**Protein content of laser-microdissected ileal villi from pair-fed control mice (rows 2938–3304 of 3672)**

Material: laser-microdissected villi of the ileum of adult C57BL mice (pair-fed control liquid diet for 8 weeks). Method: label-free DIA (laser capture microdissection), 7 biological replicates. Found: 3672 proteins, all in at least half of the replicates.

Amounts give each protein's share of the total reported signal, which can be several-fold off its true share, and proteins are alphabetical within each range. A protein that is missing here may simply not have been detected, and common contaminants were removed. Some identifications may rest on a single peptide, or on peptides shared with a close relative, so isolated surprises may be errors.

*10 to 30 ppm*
• Acetoacetyl-CoA synthetase (Aacs)
• ATP-binding cassette sub-family G member 3 (Abcg3)
• Protein ABHD13 (Abhd13)
• Arf-GAP with coiled-coil, ANK repeat and PH domain-containing protein 2 (Acap2)
• Acyl-coenzyme A amino acid N-acyltransferase 1 (Acnat1)
• Acetyl-coenzyme A synthetase 2-like, mitochondrial (Acss1)
• Actin-like protein 6A (Actl6a)
• Double-stranded RNA-specific adenosine deaminase (Adar)
• Adenylate cyclase type 6 (Adcy6)
• Activity-dependent neuroprotector homeobox protein (Adnp)
• Adipocyte enhancer-binding protein 1 (Aebp1)
• GDP-Man:Man(3)GlcNAc(2)-PP-Dol alpha-1,2-mannosyltransferase (Alg11)
• UDP-N-acetylglucosamine transferase subunit ALG13 (Alg13)
• Polyunsaturated fatty acid 5-lipoxygenase (Alox5)
• AMP deaminase 2 (Ampd2)
• Anaphase-promoting complex subunit 2 (Anapc2)
• Serine/threonine-protein phosphatase 6 regulatory ankyrin repeat subunit B (Ankrd44)
• Rho guanine nucleotide exchange factor 12 (Arhgef12)
• AT-rich interactive domain-containing protein 1B (Arid1b)
• AT-rich interactive domain-containing protein 3B (Arid3b)
• ADP-ribosylation factor-like protein 5A (Arl5a)
• Activating signal cointegrator 1 complex subunit 2 (Ascc2)
• Set1/Ash2 histone methyltransferase complex subunit ASH2 (Ash2l)
• Bifunctional purine biosynthesis protein ATIC (Atic)
• Sodium/potassium-transporting ATPase subunit alpha-2 (Atp1a2)
• Phospholipid-transporting ATPase IA (Atp8a1)
• Transcription regulator protein BACH1 (Bach1)
• BAG family molecular chaperone regulator 5 (Bag5)
• BAR/IMD domain-containing adapter protein 2-like 1 (Baiap2l1)
• B-cell lymphoma/leukemia 10 (Bcl10)
• Bcl-2-associated transcription factor 1 (Bclaf1)
• Bridging integrator 2 (Bin2)
• Ribosome biogenesis protein BOP1 (Bop1)
• Ribosome biogenesis protein BRX1 homolog (Brix1)
• Protein BRICK1 (Brk1)
• Peregrin (Brpf1)
• BSD domain-containing protein 1 (Bsdc1)
• Transcription factor BTF3 (Btf3)
• Cell adhesion molecule 1 (Cadm1)
• Calcitonin receptor (Calcr)
• Caveolae-associated protein 3 (Cavin3)
• Coiled-coil and C2 domain-containing protein 1B (Cc2d1b)
• Coiled-coil domain-containing protein 186 (Ccdc186)
• Coiled-coil domain-containing protein 6 (Ccdc6)
• Cell division cycle protein 23 homolog (Cdc23)
• CDK5 regulatory subunit-associated protein 2 (Cdk5rap2)
• Chromosome alignment-maintaining phosphoprotein 1 (Champ1)
• Chromodomain-helicase-DNA-binding protein 2 (Chd2)
• Calcium homeostasis endoplasmic reticulum protein (Cherp)
• C-type lectin domain family 2 member H (Clec2h/Clec2i)
• Chloride intracellular channel protein 4 (Clic4)
• Calmin (Clmn)
• Colipase (Clps)
• 2',3'-cyclic-nucleotide 3'-phosphodiesterase (Cnp)
• Procollagen galactosyltransferase 1 (Colgalt1)
• COMM domain-containing protein 3 (Commd3)
• Ubiquinone biosynthesis O-methyltransferase, mitochondrial (Coq3)
• Cytochrome c oxidase copper chaperone (Cox17)
• Cytochrome c oxidase assembly protein COX20, mitochondrial (Cox20)
• Crk-like protein (Crkl)
• Peroxisomal carnitine O-octanoyltransferase (Crot)
• CTD small phosphatase-like protein (Ctdspl)
• Beta-catenin-like protein 1 (Ctnnbl1)
• Cullin-1 (Cul1)
• Cullin-2 (Cul2)
• CXXC-type zinc finger protein 1 (Cxxc1)
• NADPH oxidase 2 (Cybb)
• Cytochrome P450 2D11 (Cyp2d11)
• Disheveled-associated activator of morphogenesis 2 (Daam2)
• Lipoamide acyltransferase component of branched-chain alpha-keto acid dehydrogenase complex, mitochondrial (Dbt)
• DDB1- and CUL4-associated factor 1 (Dcaf1)
• Alpha-defensin 20 (Defa20)
• DEP domain-containing protein 7 (Depdc7)
• Diacylglycerol kinase zeta (Dgkz)
• Dihydrofolate reductase (Dhfr)
• ATP-dependent RNA helicase DHX30 (Dhx30)
• Putative pre-mRNA-splicing factor ATP-dependent RNA helicase DHX32 (Dhx32)
• Divergent protein kinase domain 2A (Dipk2a)
• Dynein axonemal assembly factor 5 (Dnaaf5)
• DnaJ homolog subfamily C member 2 (Dnajc2)
• DNA (cytosine-5)-methyltransferase 1 (Dnmt1)
• Aspartyl aminopeptidase (Dnpep)
• Dedicator of cytokinesis protein 8 (Dock8)
• ATP-dependent RNA helicase homolog DQX1 (Dqx1)
• Developmentally-regulated GTP-binding protein 2 (Drg2)
• Probable rRNA-processing protein EBP2 (Ebna1bp2)
• Delta(3,5)-Delta(2,4)-dienoyl-CoA isomerase, mitochondrial (Ech1)
• Selenocysteine-specific elongation factor (Eefsec)
• Eukaryotic translation initiation factor 3 subunit H (Eif3h)
• ETS-related transcription factor Elf-2 (Elf2)
• Elongator complex protein 1 (Elp1)
• Epsin-1 (Epn1)
• Epidermal growth factor receptor kinase substrate 8 (Eps8)
• General transcription and DNA repair factor IIH helicase/translocase subunit XPB (Ercc3)
• Epithelial splicing regulatory protein 1 (Esrp1)
• Steroid hormone receptor ERR1 (Esrra)
• RNA-binding protein EWS (Ewsr1)
• Exocyst complex component 1 (Exoc1)
• Acyl-CoA (8-3)-desaturase (Fads1)
• Acyl-CoA 6-desaturase (Fads2)
• Protein FAM83C (Fam83c)
• Filamin-binding LIM protein 1 (Fblim1)
• Fructose-1,6-bisphosphatase isozyme 2 (Fbp2)
• F-box/LRR-repeat protein 20 (Fbxl20)
• Fermitin family homolog 1 (Fermt1)
• FHF complex subunit HOOK interacting protein 2A (Fhip2a)
• Peptidyl-prolyl cis-trans isomerase FKBP5 (Fkbp5)
• Fragile X messenger ribonucleoprotein 1 (Fmr1)
• Protein furry homolog (Fry)
• FYVE and coiled-coil domain-containing protein 1 (Fyco1)
• Frizzled-5 (Fzd5)
• Ras GTPase-activating protein-binding protein 2 (G3bp2)
• GA-binding protein alpha chain (Gabpa)
• Galactokinase (Galk1)
• Polypeptide N-acetylgalactosaminyltransferase 6 (Galnt6)
• GRIP and coiled-coil domain-containing protein 1 (Gcc1)
• Beta-1,3-galactosyl-O-glycosyl-glycoprotein beta-1,6-N-acetylglucosaminyltransferase 3 (Gcnt3)
• GH3 domain-containing protein (Ghdc)
• ARF GTPase-activating protein GIT2 (Git2)
• Glutaredoxin-related protein 5, mitochondrial (Glrx5)
• Glycolipid transfer protein (Gltp)
• Dihydroxyacetone phosphate acyltransferase (Gnpat)
• Golgi phosphoprotein 3 (Golph3)
• Pancreatic secretory granule membrane major glycoprotein GP2 (Gp2)
• Retinoic acid-induced protein 3 (Gprc5a)
• GRAM domain-containing protein 4 (Gramd4)
• Growth factor receptor-bound protein 7 (Grb7)
• Metabotropic glutamate receptor 1 (Grm1)
• Glycogen synthase kinase-3 beta (Gsk3b)
• Glutathione synthetase (Gss)
• Glutathione S-transferase P 1 (Gstp1)
• Glutathione S-transferase theta-3 (Gstt3)
• Guanylate cyclase soluble subunit beta-1 (Gucy1b1)
• Histone H2B type 2-E (H2bc21/H2bc26/H2bu2)
• Hepatoma-derived growth factor-related protein 2 (Hdgfl2)
• 3'-5' exoribonuclease HELZ2 (Helz2)
• 3-hydroxyisobutyryl-CoA hydrolase, mitochondrial (Hibch)
• High mobility group protein 20A (Hmg20a)
• Hydroxymethylglutaryl-CoA lyase, mitochondrial (Hmgcl)
• Heme oxygenase 2 (Hmox2)
• Histidine-rich glycoprotein (Hrg)
• 17-beta-hydroxysteroid dehydrogenase 13 (Hsd17b13)
• Heat shock factor protein 4 (Hsf4)
• Heat shock 70 kDa protein 14 (Hspa14)
• Heat shock protein beta-1 (Hspb1)
• Intercellular adhesion molecule 2 (Icam2)
• Protein-S-isoprenylcysteine O-methyltransferase (Icmt)
• Immunoglobulin heavy constant mu (Ighm)
• Immunoglobulin superfamily member 3 (Igsf3)
• Inhibitor of nuclear factor kappa-B kinase subunit beta (Ikbkb)
• Interleukin-13 receptor subunit alpha-1 (Il13ra1)
• Interleukin enhancer-binding factor 3 (Ilf3)
• Scaffold protein ILK (Ilk)
• Chromatin-remodeling ATPase INO80 (Ino80)
• Type II inositol 1,4,5-trisphosphate 5-phosphatase (Inpp5b)
• Interferon regulatory factor 6 (Irf6)
• Immunity-related GTPase family M protein 2 (Irgm2)
• Integrin alpha-E (Itgae)
• Inositol 1,4,5-trisphosphate-gated calcium channel ITPR2 (Itpr2)
• Lysine--tRNA ligase (Kars1)
• ER lumen protein-retaining receptor 1 (Kdelr1)
• Kinesin light chain 1 (Klc1)
• Krueppel-like factor 5 (Klf5)
• LIM domain-binding protein 3 (Ldb3)
• Lysosomal acid lipase/cholesteryl ester hydrolase (Lipa)
• Lethal(2) giant larvae protein homolog 1 (Llgl1)
• G-protein coupled receptor-associated protein LMBRD2 (Lmbrd2)
• Serine/threonine-protein kinase LMTK2 (Lmtk2)
• Leucine-rich repeat and calponin homology domain-containing protein 1 (Lrch1)
• DISP complex protein LRCH3 (Lrch3)
• Alpha-2-macroglobulin receptor-associated protein (Lrpap1)
• Leucine-rich repeat-containing protein 40 (Lrrc40)
• Leucine-rich repeat-containing protein 57 (Lrrc57)
• Cell growth-regulating nucleolar protein (Lyar)
• E3 ubiquitin-protein ligase MARCHF5 (Marchf5)
• Methionine adenosyltransferase 2 subunit beta (Mat2b)
• Matrilin-1 (Matn1)
• Matrilin-2 (Matn2)
• Germinal-center associated nuclear protein (Mcm3ap)
• Methyl-CpG-binding protein 2 (Mecp2)
• Mediator of RNA polymerase II transcription subunit 12 (Med12)
• Mediator of RNA polymerase II transcription subunit 6 (Med6)
• Menin (Men1)
• Microsomal glutathione S-transferase 2 (Mgst2)
• Methylmalonic aciduria type A homolog, mitochondrial (Mmaa)
• ER membrane protein complex subunit 5 (Mmgt1)
• Methylmalonyl-CoA mutase, mitochondrial (Mmut)
• Molybdenum cofactor biosynthesis protein 1 (Mocs1)
• Mannose-6-phosphate isomerase (Mpi)
• Large ribosomal subunit protein uL15m (Mrpl15)
• Large ribosomal subunit protein bL20m (Mrpl20)
• Large ribosomal subunit protein mL44 (Mrpl44)
• Small ribosomal subunit protein bS21m (Mrps21)
• Small ribosomal subunit protein mS27 (Mrps27)
• Myotubularin (Mtm1)
• Phosphatidylinositol-3,5-bisphosphate 3-phosphatase MTMR2 (Mtmr2)
• Poly(A) RNA polymerase, mitochondrial (Mtpap)
• Mitochondrial ubiquitin ligase activator of NFKB 1 (Mul1)
• Matrix remodeling-associated protein 8 (Mxra8)
• Myelin expression factor 2 (Myef2)
• Myogenesis-regulating glycosidase (Myorg)
• N-alpha-acetyltransferase 25, NatB auxiliary subunit (Naa25)
• NAD kinase (Nadk)
• Baculoviral IAP repeat-containing protein 1b (Naip2)
• Nuclear receptor corepressor 1 (Ncor1)
• Protein NDRG1 (Ndrg1)
• NADH dehydrogenase [ubiquinone] 1 alpha subcomplex subunit 11 (Ndufa11)
• NADH dehydrogenase [ubiquinone] 1 beta subcomplex subunit 7 (Ndufb7)
• NADH dehydrogenase [ubiquinone] flavoprotein 2, mitochondrial (Ndufv2)
• Negative elongation factor B (Nelfb)
• Ribosome quality control complex subunit NEMF (Nemf)
• Nuclear factor NF-kappa-B p105 subunit (Nfkb1)
• Na(+)/H(+) exchange regulatory cofactor NHE-RF2 (Nherf2)
• Protein NipSnap homolog 1 (Nipsnap1)
• Nucleolar complex protein 4 homolog (Noc4l)
• Nucleolar protein 11 (Nol11)
• Carboxyl-terminal PDZ ligand of neuronal nitric oxide synthase protein (Nos1ap)
• Nostrin (Nostrin)
• RNA-binding protein Nova-1 (Nova1)
• Nuclear protein localization protein 4 homolog (Nploc4)
• Death domain-containing membrane protein NRADD (Nradd)
• Nuclear respiratory factor 1 (Nrf1)
• NSFL1 cofactor p47 (Nsfl1c)
• NEDD8 ultimate buster 1 (Nub1)
• Nucleobindin-2 (Nucb2)
• 2'-5'-oligoadenylate synthase-like protein 1 (Oasl1)
• Occludin (Ocln)
• Oxysterol-binding protein-related protein 8 (Osbpl8)
• OTU domain-containing protein 4 (Otud4)
• Ig kappa chain V-III region ABPC 22/PC 9245 (P01662)
• Ig kappa chain V-IV region S107B (P01680)
• Ig gamma-2A chain C region secreted form (P01864)
• Ig heavy chain V region 5-84 (P18525)
• Platelet-activating factor acetylhydrolase 2, cytoplasmic (Pafah2)
• Serine/threonine-protein kinase PAK 1 (Pak1)
• PALM2-AKAP2 fusion protein (Pakap)
• Paralemmin-1 (Palm)
• Poly [ADP-ribose] polymerase 1 (Parp1)
• Propionyl-CoA carboxylase beta chain, mitochondrial (Pccb)
• High affinity cGMP-specific 3',5'-cyclic phosphodiesterase 9A (Pde9a)
• PDZ and LIM domain protein 3 (Pdlim3)
• Platelet endothelial cell adhesion molecule (Pecam1)
• Protein PET117 homolog, mitochondrial (Pet117)
• Peroxisomal membrane protein 11C (Pex11g)
• Prefoldin subunit 6 (Pfdn6)
• Serine/threonine-protein phosphatase PGAM5, mitochondrial (Pgam5)
• Phosphatidylinositol 3-kinase regulatory subunit alpha (Pik3r1)
• Phosphoinositide 3-kinase regulatory subunit 4 (Pik3r4)
• Plakophilin-4 (Pkp4)
• Pleckstrin homology domain-containing family A member 2 (Plekha2)
• Pleckstrin homology domain-containing family A member 7 (Plekha7)
• Proteolipid protein 2 (Plp2)
• Phospholipid scramblase 3 (Plscr3)
• Phospholipid transfer protein (Pltp)
• Purine nucleoside phosphorylase (Pnp)
• Liprin-beta-1 (Ppfibp1)
• Serine/threonine-protein phosphatase 2A 56 kDa regulatory subunit epsilon isoform (Ppp2r5e)
• Serine/threonine-protein phosphatase 4 regulatory subunit 3A (Ppp4r3a)
• Protein kinase C iota type (Prkci)
• Interferon-inducible double-stranded RNA-dependent protein kinase activator A (Prkra)
• Pre-mRNA-splicing factor 38A (Prpf38a)
• Phosphoribosyl pyrophosphate synthase-associated protein 1 (Prpsap1)
• Proteasome subunit alpha type-6 (Psma6)
• Proteasome subunit beta type-3 (Psmb3)
• Proteasome subunit beta type-4 (Psmb4)
• 26S proteasome non-ATPase regulatory subunit 7 (Psmd7)
• Proteasome activator complex subunit 4 (Psme4)
• Receptor-type tyrosine-protein phosphatase F (Ptprf)
• Poly(U)-binding-splicing factor PUF60 (Puf60)
• Ras-related protein Rab-22A (Rab22a)
• Ras-related protein Rab-31 (Rab31)
• Ras-related protein Rab-43 (Rab43)
• Ankycorbin (Rai14)
• Retinoblastoma-associated protein (Rb1)
• RNA-binding protein 15 (Rbm15)
• Retinol dehydrogenase 10 (Rdh10)
• Transcription factor RelB (Relb)
• Reticulophagy regulator 2 (Retreg2)
• Replication factor C subunit 4 (Rfc4)
• Inactive rhomboid protein 2 (Rhbdf2)
• GTP-binding protein Rheb (Rheb)
• Rhophilin-2 (Rhpn2)
• Antiviral innate immune response receptor RIG-I (Rigi)
• Ribonuclease P protein subunit p25-like protein (Rpp25l)
• Ribosome biogenesis regulatory protein homolog (Rrs1)
• NAD(P)H oxidoreductase RTN4IP1, mitochondrial (Rtn4ip1)
• SUMO-activating enzyme subunit 1 (Sae1)
• Histone deacetylase complex subunit SAP18 (Sap18)
• Secretory carrier-associated membrane protein 1 (Scamp1)
• Sec1 family domain-containing protein 2 (Scfd2)
• N-terminal kinase-like protein (Scyl1)
• Protein transport protein Sec23B (Sec23b)
• Antithrombin-III (Serpinc1)
• Splicing factor 3B subunit 6 (Sf3b6)
• Serine hydroxymethyltransferase, mitochondrial (Shmt2)
• Solute carrier family 25 member 33 (Slc25a33/Slc25a36)
• UDP-N-acetylglucosamine transporter (Slc35a3)
• Solute carrier family 35 member F6 (Slc35f6)
• High affinity choline transporter 1 (Slc5a7)
• Survival of motor neuron-related-splicing factor 30 (Smndc1)
• Sphingomyelin phosphodiesterase 4 (Smpd4)
• Transcription factor SOX-10 (Sox10)
• Transcription factor Sp1 (Sp1)
• Sp110 nuclear body protein (Sp110)
• Spatacsin (Spg11)
• Signal peptide peptidase-like 3 (Sppl3)
• Sequestosome-1 (Sqstm1)
• Serine/arginine repetitive matrix protein 1 (Srrm1)
• Serine/arginine-rich splicing factor 9 (Srsf9)
• Sulfiredoxin-1 (Srxn1)
• Beta-galactoside alpha-2,6-sialyltransferase 1 (St6gal1)
• Signal transducing adapter molecule 2 (Stam2)
• Signal transducer and transcription activator 6 (Stat6)
• Double-stranded RNA-binding protein Staufen homolog 1 (Stau1)
• Striatin-4 (Strn4)
• E3 ubiquitin-protein ligase CHIP (Stub1)
• Syntaxin-16 (Stx16)
• Syntaxin-3 (Stx3)
• Syntaxin-binding protein 2 (Stxbp2)
• Synapse-associated protein 1 (Syap1)
• Synemin (Synm)
• Synaptopodin-2 (Synpo2)
• Transcription initiation factor TFIID subunit 5 (Taf5)
• Transcription initiation factor TFIID subunit 9B (Taf9b/Taf9)
• Transgelin (Tagln)
• TBC1 domain family member 1 (Tbc1d1)
• TBC1 domain family member 17 (Tbc1d17)
• TBC1 domain family member 9B (Tbc1d9b)
• Treacle protein (Tcof1)
• Transcription factor A, mitochondrial (Tfam)
• Tuftelin-interacting protein 11 (Tfip11)
• THAP domain-containing protein 11 (Thap11)
• Mitochondrial import inner membrane translocase subunit Tim8 B (Timm8b)
• Voltage-gated chloride channel TMC4 (Tmc4)
• Transmembrane protein 176B (Tmem176b)
• Transmembrane protein 186 (Tmem186)
• Transmembrane protein 192 (Tmem192)
• Transmembrane protein 208 (Tmem208)
• Transmembrane protein 236 (Tmem236)
• Cell cycle control protein 50A (Tmem30a)
• Transmembrane protein 9B (Tmem9b)
• Taperin (Tprn)
• Trafficking protein particle complex subunit 10 (Trappc10)
• Trafficking protein particle complex subunit 12 (Trappc12)
• Tetratricopeptide repeat protein 28 (Ttc28)
• Tetratricopeptide repeat protein 38 (Ttc38)
• Ubiquitin-protein ligase E3B (Ube3b)
• Ubiquilin-1 (Ubqln1)
• UTP--glucose-1-phosphate uridylyltransferase (Ugp2)
• BRCA1-A complex subunit RAP80 (Uimc1)
• Cytochrome b-c1 complex subunit 7 (Uqcrb)
• Ubiquitin carboxyl-terminal hydrolase 24 (Usp24)
• Ubiquitin carboxyl-terminal hydrolase 46 (Usp46/Usp12)
• U3 small nucleolar RNA-associated protein 15 homolog (Utp15)
• Small subunit processome component 20 homolog (Utp20)
• U3 small nucleolar RNA-associated protein 4 homolog (Utp4)
• Vesicle-associated membrane protein 4 (Vamp4)
• Vacuolar protein sorting-associated protein 4A (Vps4a)
• WASH complex subunit 5 (Washc5)
• WD repeat- and FYVE domain-containing protein 4 (Wdfy4)
• X-ray repair cross-complementing protein 5 (Xrcc5)
• Tyrosine--tRNA ligase, mitochondrial (Yars2)
• Protein YIF1A (Yif1a)
• Zinc finger CCCH domain-containing protein 18 (Zc3h18)
• Zinc finger C3HC-type protein 1 (Zc3hc1)
• Zinc finger protein 507 (Znf507)
• Zinc finger SWIM domain-containing protein 8 (Zswim8)